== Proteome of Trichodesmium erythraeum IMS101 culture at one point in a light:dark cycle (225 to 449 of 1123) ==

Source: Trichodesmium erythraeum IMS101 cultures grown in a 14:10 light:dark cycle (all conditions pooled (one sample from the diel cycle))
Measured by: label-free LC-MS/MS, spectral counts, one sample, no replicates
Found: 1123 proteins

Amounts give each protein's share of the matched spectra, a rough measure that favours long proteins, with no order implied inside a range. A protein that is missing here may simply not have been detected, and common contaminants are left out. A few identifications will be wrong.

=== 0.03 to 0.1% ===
638105392 Tery_0013 arsenite efflux ATP-binding protein ArsA (TC 3.A.4.1.1)
638105397 Tery_0019 ilvD dihydroxyacid dehydratase (EC 4.2.1.9)
638105404 Tery_0027 topA DNA topoisomerase I (EC 5.99.1.2)
638105407 Tery_0033 protein of unknown function DUF477
638105414 Tery_0043 argJ N-acetylglutamate synthase (EC 2.3.1.1)/glutamate N-acetyltransferase (EC 2.3.1.35)
638105434 Tery_0071 isocitrate dehydrogenase (NADP) (EC 1.1.1.42)
638105489 Tery_0140 L-threonine synthase (EC 4.2.3.1)
638105528 Tery_0183 psbA3 photosystem q(b) protein
638105563 Tery_0218 glycogen/starch/alpha-glucan phosphorylases
638105601 Tery_0260 hypothetical protein
638105602 Tery_0262 rplL LSU ribosomal protein L12P
638105603 Tery_0263 rplJ LSU ribosomal protein L10P
638105606 Tery_0266 nusG transcription antitermination protein nusG
638105631 Tery_0293 L-aspartate aminotransferase apoenzyme (EC 2.6.1.1)
638105638 Tery_0301 Peptidylprolyl isomerase
638105657 Tery_0324 rpsD SSU ribosomal protein S4P
638105667 Tery_0335 Heme oxygenase (decyclizing)
638105719 Tery_0392 Carboxymethylenebutenolidase
638105723 Tery_0398 UDP-sulfoquinovose synthase (EC 3.13.1.1)
638105759 Tery_0441 cobalamin synthesis protein, P47K
638105763 Tery_0445 tyrS tyrosyl-tRNA synthetase (EC 6.1.1.1)
638105805 Tery_0490 gmd GDP-mannose 4,6-dehydratase
638105806 Tery_0491 fcl NAD-dependent epimerase/dehydratase
638105814 Tery_0500 Conserved TM helix
638105886 Tery_0581 trpB tryptophan synthase, beta chain (EC 4.2.1.20)
638105892 Tery_0588 dapA dihydrodipicolinate synthase (EC 4.2.1.52)
638105914 Tery_0610 glycosyl transferase, family 9
638105932 Tery_0630 transcriptional modulator of MazE/toxin, MazF
638105959 Tery_0660 NADH dehydrogenase subunit L (EC 1.6.5.3)
638105965 Tery_0666 Na-Ca exchanger/integrin-beta4
638105979 Tery_0682 fbp D-fructose 1,6-bisphosphatase (EC 3.1.3.11)
638105992 Tery_0697 Dihydropteroate synthase (EC 2.5.1.15)
638106031 Tery_0740 argH argininosuccinate lyase (EC 4.3.2.1)
638106064 Tery_0783 peptidase-like
638106139 Tery_0875 arsenite efflux ATP-binding protein ArsA (TC 3.A.4.1.1)
638106148 Tery_0886 speE spermidine synthase (EC 2.5.1.16)
638106153 Tery_0891 putative nickel-containing superoxide dismutase precursor (NISOD)
638106205 Tery_0954 ycf27 two component transcriptional regulator, winged helix family
638106214 Tery_0970 Phosphoglucomutase
638106231 Tery_0990 PBS lyase HEAT-like repeat
638106260 Tery_1023 LL-diaminopimelate aminotransferase apoenzyme (EC 2.6.1.83)
638106271 Tery_1038 peptidase M61
638106274 Tery_1041 3-isopropylmalate dehydratase, small subunit
638106313 Tery_1084 phosphoglucomutase/phosphomannomutase alpha/beta/alpha domain I
638106317 Tery_1090 hypothetical protein
638106319 Tery_1092 hypothetical protein
638106376 Tery_1153 argB N-acetylglutamate kinase (EC 2.7.2.8)
638106382 Tery_1160 tsf translation elongation factor Ts (EF-Ts)
638106383 Tery_1161 rpsB SSU ribosomal protein S2P
638106388 Tery_1166 hemF coproporphyrinogen oxidase (EC 1.3.3.3)
638106421 Tery_1204 psaL photosystem I reaction centre, subunit XI PsaL
638106454 Tery_1244 von Willebrand factor, type A
638106455 Tery_1246 Endopeptidase Clp
638106456 Tery_1247 clpP ATP-dependent Clp protease proteolytic subunit ClpP (EC 3.4.21.92)
638106458 Tery_1251 methyltransferase FkbM family
638106463 Tery_1259 ychF GTP-binding protein YchF
638106499 Tery_1312 peptidyl-prolyl cis-trans isomerase, cyclophilin type
638106549 Tery_1380 tpiA triosephosphate isomerase (EC 5.3.1.1)
638106593 Tery_1435 ribH 6,7-dimethyl-8-ribityllumazine synthase (EC 2.5.1.78)
638106603 Tery_1450 Hemolysin-type calcium-binding region
638106613 Tery_1460 rplI LSU ribosomal protein L9P
638106620 Tery_1467 Peptidylprolyl isomerase
638106631 Tery_1479 Methyltransferase type 11
638106647 Tery_1497 Chromosome segregation ATPase-like protein
638106648 Tery_1499 TPR repeat
638106662 Tery_1514 clpP ATP-dependent Clp protease proteolytic subunit ClpP (EC 3.4.21.92)
638106666 Tery_1519 ppa Inorganic diphosphatase
638106674 Tery_1530 chlN ferredoxin protochlorophyllide reductase subunit N (EC 1.3.7.7)
638106721 Tery_1578 ndhI NADH-plastoquinone oxidoreductase, I subunit
638106723 Tery_1580 citrate synthase (EC 2.3.3.1)
638106771 Tery_1632 Nitrilase/cyanide hydratase and apolipoprotein N-acyltransferase
638106828 Tery_1699 Thioredoxin-disulfide reductase
638106833 Tery_1704 leuS leucyl-tRNA synthetase (EC 6.1.1.4)
638106842 Tery_1714 hemE uroporphyrinogen decarboxylase (EC 4.1.1.37)
638106864 Tery_1740 psb27 photosystem II 11 kD protein
638106873 Tery_1749 grpE GrpE protein
638106888 Tery_1764 hypothetical protein
638106889 Tery_1765 hypothetical protein
638106900 Tery_1776 Methyltransferase type 12
638106916 Tery_1792 3'(2'),5'-bisphosphate nucleotidase
638106930 Tery_1808 hypothetical protein
638106932 Tery_1810 hypothetical protein
638106938 Tery_1816 plsX phosphate:acyl-[acyl carrier protein] acyltransferase
638106945 Tery_1823 geranylgeranyl reductase
638106951 Tery_1830 hypothetical protein
638106958 Tery_1837 glgB glycogen branching enzyme (EC 2.4.1.18)
638106971 Tery_1850 acetolactate synthase, small subunit (EC 2.2.1.6)
638107003 Tery_1882 rplT LSU ribosomal protein L20P
638107049 Tery_1928 acetolactate synthase, large subunit (EC 2.2.1.6)
638107082 Tery_1964 cyanophycinase
638107106 Tery_1989 hypothetical protein
638107123 Tery_2009 transcriptional regulator, LysR family
638107154 Tery_2041 gcvT aminomethyltransferase (EC 2.1.2.10)
638107166 Tery_2055 Hemolysin-type calcium-binding region
638107281 Tery_2177 dihydroorotase, multifunctional complex type
638107285 Tery_2181 Phosphoglycerate mutase
638107348 Tery_2246 asnS asparaginyl-tRNA synthetase (EC 6.1.1.22)
638107355 Tery_2253 leuA 2-isopropylmalate synthase (EC 2.3.3.13)
638107357 Tery_2255 hypothetical protein
638107430 Tery_2337 Vesicle-fusing ATPase
638107432 Tery_2339 Gas vesicle synthesis GvpLGvpF
638107458 Tery_2365 peptidase S8 and S53, subtilisin, kexin, sedolisin
638107459 Tery_2366 lysS lysyl-tRNA synthetase, class II (EC 6.1.1.6)
638107499 Tery_2408 psb28 photosystem II protein PsbW, class I
638107515 Tery_2425 lepA GTP-binding protein LepA
638107544 Tery_2459 Clostridial hydrophobic
638107560 Tery_2477 UDP-glucose 6-dehydrogenase
638107567 Tery_2485 photosystem antenna protein-like
638107583 Tery_2502 SSU ribosomal protein S1P
638107611 Tery_2535 ffh signal recognition particle subunit FFH/SRP54 (srp54)
638107612 Tery_2536 rpsP SSU ribosomal protein S16P
638107682 Tery_2613 hypothetical protein
638107717 Tery_2649 argD acetylornithine aminotransferase apoenzyme (EC 2.6.1.11)
638107736 Tery_2669 aldo/keto reductase
638107758 Tery_2695 recA RecA protein
638107768 Tery_2705 peptidyl-prolyl cis-trans isomerase, cyclophilin type
638107770 Tery_2707 glycosyl transferase, family 2
638107788 Tery_2728 homoaconitate hydratase family protein
638107794
638107806
638107844 Tery_2787 Ferritin and Dps
638107845 Tery_2788 argC N-acetyl-gamma-glutamyl-phosphate reductase (EC 1.2.1.38)
638107893 Tery_2843 acetolactate synthase, large subunit (EC 2.2.1.6)
638107961 Tery_2918 hypothetical protein
638107968 Tery_2926 pyruvate kinase (EC 2.7.1.40)
638107978 Tery_2938 rpoC1 DNA-directed RNA polymerase gamma chain (EC 2.7.7.6)
638107997 Tery_2960 hypothetical protein
638108019 Tery_2984 rpsI SSU ribosomal protein S9P
638108020 Tery_2985 rplM LSU ribosomal protein L13P
638108025 Tery_2990 rpsM SSU ribosomal protein S13P
638108034 Tery_2999 rpsH SSU ribosomal protein S8P
638108035 Tery_3000 rplE LSU ribosomal protein L5P
638108037 Tery_3002 rplN LSU ribosomal protein L14P
638108040 Tery_3005 rplP LSU ribosomal protein L16P
638108041 Tery_3006 rpsC SSU ribosomal protein S3P
638108044 Tery_3009 rplB LSU ribosomal protein L2P
638108048 Tery_3013 ndhN NADH dehydrogenase I subunit N
638108115 Tery_3102 Phytanoyl-CoA dioxygenase
638108123 Tery_3110 Taurine dioxygenase
638108136 Tery_3124 hypothetical protein
638108138 Tery_3126 aldo/keto reductase
638108171 Tery_3162 NmrA-like
638108224 Tery_3224 cobaltochelatase CobN subunit (EC 6.6.1.2)
638108237 Tery_3240 Phycobilisome protein
638108240 Tery_3243 rplU LSU ribosomal protein L21P
638108262 Tery_3268 YUP8H12.25 {{Arabidopsis thaliana}}-type protein. Metallo peptidase. MEROPS family M50B
638108276 Tery_3282 purA Adenylosuccinate synthetase (EC 6.3.4.4)
638108283 Tery_3293 dapL LL-diaminopimelate aminotransferase apoenzyme (EC 2.6.1.83)
638108292 Tery_3304 IMP dehydrogenase
638108298 Tery_3312 thioredoxin
638108357 Tery_3372 beta-Ig-H3/fasciclin
638108374 Tery_3390 Domain of unknown function DUF1745
638108392 Tery_3408 Na-Ca exchanger/integrin-beta4
638108417 Tery_3441 valS valyl-tRNA synthetase (EC 6.1.1.9)
638108477 Tery_3503 glycosyl hydrolase, BNR repeat
638108483 Tery_3509 hypothetical protein
638108491 Tery_3517 peptidase S1 and S6, chymotrypsin/Hap
638108531 Tery_3563 NmrA-like
638108576 Tery_3622 protoporphyrin IX magnesium-chelatase (EC 6.6.1.1)
638108577 Tery_3623 dapB dihydrodipicolinate reductase (EC 1.3.1.26)
638108583 Tery_3633 hypothetical protein
638108606 Tery_3659 hypothetical protein
638108635 Tery_3688 valine-pyruvate aminotransferase apoenzyme (EC 2.6.1.66)
638108653 Tery_3707 biotin carboxylase (EC 6.3.4.14)/acetyl-CoA carboxylase carboxyltransferase subunit alpha
638108672 Tery_3729 rpsR SSU ribosomal protein S18P
638108677
638108738 Tery_3804 kaiB circadian clock protein KaiB
638108755 Tery_3821 beta-ketoacyl synthase
638108756 Tery_3822 beta-ketoacyl synthase
638108759 Tery_3825 hypothetical protein
638108777 Tery_3845 protein of unknown function DUF839
638108783 Tery_3851 ccmK2 microcompartments protein
638108815 Tery_3887 rpsF SSU ribosomal protein S6P
638108827 Tery_3901 hypothetical protein
638108867 Tery_3948 hypothetical protein
638108877 Tery_3961 DNA gyrase subunit B (EC 5.99.1.3)
638108879 Tery_3963 Aldose 1-epimerase
638108886 Tery_3970 hypothetical protein
638108901 Tery_3985 argS arginyl-tRNA synthetase (EC 6.1.1.19)
638108917 Tery_4002 cysS cysteinyl-tRNA synthetase (EC 6.1.1.16)
638108951 Tery_4045 hypothetical protein
638108982 Tery_4081 phage shock protein A (PspA) family protein
638108983 Tery_4082 phage shock protein A (PspA) family protein
638109043 Tery_4142 nifW nitrogen fixation protein NifW
638109063 Tery_4163 hypothetical protein
638109070 Tery_4169 Adenylosuccinate lyase (EC 4.3.2.2)
638109073 Tery_4172 folD methenyltetrahydrofolate cyclohydrolase (EC 3.5.4.9)/5,10-methylenetetrahydrofolate dehydrogenase (NADP+) (EC 1.5.1.5)
638109077 Tery_4176 hypothetical protein
638109080 Tery_4180 Peptidoglycan-binding domain 1
638109085 Tery_4186 gyrA DNA gyrase subunit A (EC 5.99.1.3)
638109103 Tery_4206 gshB glutathione synthase (EC 6.3.2.3)
638109125 Tery_4229 methyl-accepting chemotaxis sensory transducer
638109176 Tery_4285 hypothetical protein
638109188 Tery_4298 putative sensor protein
638109235 Tery_4348 L-threonine synthase (EC 4.2.3.1)
638109244 Tery_4356 Iron-regulated ABC transporter ATPase subunit SufC
638109245 Tery_4357 Iron-regulated ABC transporter permease protein SufD
638109267 Tery_4381 hypothetical protein
638109274 Tery_4389 Radical SAM
638109325 Tery_4442 GTP-binding protein TypA
638109364 Tery_4481 glyS glycyl-tRNA synthetase beta chain (EC 6.1.1.14)
638109393 Tery_4511 glutathione S-transferase-like
638109463 Tery_4590 hypothetical protein
638109491 Tery_4621 hemC hydroxymethylbilane synthase (EC 2.5.1.61)
638109516 Tery_4649 oligopeptidase A (EC:3.4.24.70). Metallo peptidase. MEROPS family M03A
638109520 Tery_4653 surface antigen (D15)
638109553 Tery_4692 methylenetetrahydrofolate reductase
638109596 Tery_4742 Pyridoxal-5'-phosphate-dependent enzyme, beta subunit
638109606 Tery_4754 Na-Ca exchanger/integrin-beta4
638109615 Tery_4764 histidine triad (HIT) protein
638109644 Tery_4796 psbU photosystem II oxygen evolving complex protein PsbU
638109653 Tery_4806 alaS alanyl-tRNA synthetase (EC 6.1.1.7)
638109661 Tery_4817 response regulator receiver modulated serine phosphatase with GAF sensor
638109716 Tery_4894 glutamyl-tRNA synthetase
638109717 Tery_4895 aroA 3-phosphoshikimate 1-carboxyvinyltransferase (EC 2.5.1.19)
638109721 Tery_4900 NAD-dependent epimerase/dehydratase
638109792 Tery_4981 oxidoreductase-like
638109820 Tery_5011 hypothetical protein
638109824 Tery_5015 anti-sigma-factor antagonist
638109829 Tery_5020 hypothetical protein
638109830 Tery_5021 Ethyl tert-butyl ether degradation EthD
638109832 Tery_5023 multicopper oxidase, type 2
638109840 Tery_5031 gcvP glycine dehydrogenase (decarboxylating) alpha subunit (EC 1.4.4.2)/glycine dehydrogenase (decarboxylating) beta subunit (EC 1.4.4.2)
638109857 Tery_5053 stress protein
638109863 Tery_5062 stress protein